## Pentatricopeptide repeat-containing protein At4g16390, chloroplastic (P67), Arabidopsis thaliana

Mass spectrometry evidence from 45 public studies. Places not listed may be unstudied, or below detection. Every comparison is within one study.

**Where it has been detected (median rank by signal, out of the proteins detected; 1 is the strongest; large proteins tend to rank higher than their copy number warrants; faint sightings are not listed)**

* seedling — rank 1300 of 4500 (16 studies, middle half 1000 to 1600)
* rosette — rank 1300 of 3100 (4 studies, 720 to 2200)
* leaf — rank 1500 of 3100 (6 studies, 920 to 2300)
* shoot — rank 1800 of 4100 (4 studies, 1100 to 3800)
* whole plant — rank 2100 of 4600 (5 studies, 970 to 2600)
* seedling (Arabidopsis thaliana with Actinacidiphila cocklensis) — rank 1500 of 2400 (1 study)
* cell suspension culture — rank 2400 of 4800 (1 study)
* cultured cells — rank 2300 of 3500 (3 studies, 1200 to 4100)
* seed — rank 3900 of 7800 (1 study)

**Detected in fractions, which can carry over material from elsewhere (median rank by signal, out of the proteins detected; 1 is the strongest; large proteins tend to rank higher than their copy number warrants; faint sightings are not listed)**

* seed, polysomes — rank 940 of 5300 (1 study)

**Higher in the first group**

* seeds of Arabidopsis thaliana accession Col-0 | imbibed (48 h) vs after-ripened seeds, monosomal fraction | 19-fold (n=3)
* seeds of Arabidopsis thaliana accession Cvi-0 | imbibed (48 h) vs after-ripened seeds, monosomal fraction | 2.2-fold (n=3)
* seedlings of Arabidopsis thaliana Col-0 | clpc1 mutant vs wild type | 2.3-fold (n=3)
* seedlings of Arabidopsis thaliana Col-0 | gun1-101 clpc1 double mutant (20 days) vs wild type (11 days) | 2.2-fold (n=3)
* whole seedlings of Arabidopsis thaliana Col-0 grown 3 days in the dark | 72 h white light vs 0 h (etiolated) | 1.6-fold (n=3)
* whole seedlings of Arabidopsis thaliana Col-0 grown 3 days in the dark | 96 h white light vs 0 h (etiolated) | 1.8-fold (n=3)
* shoots of Arabidopsis thaliana seedlings | 48 h phosphate resupply vs continued phosphate starvation | 4.2-fold (n=4)

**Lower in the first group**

* seeds of Arabidopsis thaliana accession Cvi-0 vs seeds of Arabidopsis thaliana accession Col-0 | Cvi-0 vs Col-0, imbibed seeds, monosomal fraction | 3.4-fold (n=3)
* seeds of Arabidopsis thaliana accession Cvi-0 vs seeds of Arabidopsis thaliana accession Col-0 | Cvi-0 vs Col-0, imbibed seeds, polysomal fraction | 2.3-fold (n=3)
* seedlings of Arabidopsis thaliana Col-0 | 150 mM NaCl for 2 days vs untreated, in Col-0 | 2.2-fold (n=3)
* 6-day-old Arabidopsis thaliana Col-0 seedlings | lincomycin vs untreated, in Col-0 | 2.5-fold (n=3)
* Arabidopsis thaliana Col-0 plants | carbon starvation vs control with carbon | 1.7-fold (n=4)
* Arabidopsis thaliana Col-0 plants | nitrogen starvation vs control with nitrogen | 6-fold (n=4)
* Arabidopsis thaliana plants | carbon starvation vs control with carbon, in atg5 knockout | 2.9-fold (n=4)
* Arabidopsis thaliana plants | nitrogen starvation vs control with nitrogen, in atg5 knockout | 13-fold (n=4); this study has 4 more such comparisons

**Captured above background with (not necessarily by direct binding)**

* anti-GFP pull-downs from nuclear extracts of induced inflorescences of Arabidopsis thaliana pSPL:SPL-GFP pAP1:AP1-GR ap1 cal plants at 9 days after induction vs nuclear extracts of induced inflorescences of Arabidopsis thaliana pSPL:SPL-GFP pAP1:AP1-GR ap1 cal plants at 9 days after induction | SPL-GFP anti-GFP pull-down vs input | 4.1-fold (n=4)
* oligo(dT) RNA interactome capture pull-downs from leaves of mature Arabidopsis thaliana Col-0 plants | UV crosslinked vs non-crosslinked oligo(dT) capture | 8.1-fold (n=4)
* GFP-trap pull-downs from rosette leaves of Arabidopsis thaliana 6 h after Pf0-1 avrRps4 infiltration | YFP-PAD4 pull-down vs YFP alone | 5.2-fold (n=4)
* anti-HA immunoprecipitates from Arabidopsis thaliana seedlings | 3HA-FBW2 pull-down in ago1-27 mutant vs Col-0 control | quantified only in FBW2 in ago1-27 (n=4)
* anti-GFP pull-downs from 5-day-old Arabidopsis thaliana seedlings | TML-AP-2μ-linker-GFP pull-down vs Col-0 control pull-down | 2.3-fold (n=3)